**Bos taurus PI4K2A (Phosphatidylinositol 4-kinase type 2) [A6QLN5]**

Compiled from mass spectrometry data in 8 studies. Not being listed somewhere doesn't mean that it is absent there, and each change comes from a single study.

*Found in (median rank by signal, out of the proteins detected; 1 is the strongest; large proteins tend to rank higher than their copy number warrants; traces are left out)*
granulosa cells: rank 1100 of 4100 (1 study)
4-6 cell embryo: rank 740 of 1600 (1 study)
8-12 cell embryo: rank 790 of 1600 (1 study)
anterior pituitary: rank 1300 of 3800 (1 study)
blastocyst: rank 1200 of 2000 (1 study)
embryo: rank 1200 of 1700 (1 study)
myoblasts: rank 2200 of 4800 (1 study)
arcuate nucleus: rank 2100 of 4300 (1 study)
MDBK cells (Bos taurus with Caprine alphaherpesvirus 1): rank 1900 of 3100 (1 study)
MDBK cells: rank 2000 of 3100 (1 study)
kidney: rank 2700 of 5200 (1 study)

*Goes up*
primary bovine myoblast lines derived from skeletal muscle and expanded in culture | conventional differentiation medium vs undifferentiated myoblasts in myoblast medium | 1.4x (n=2)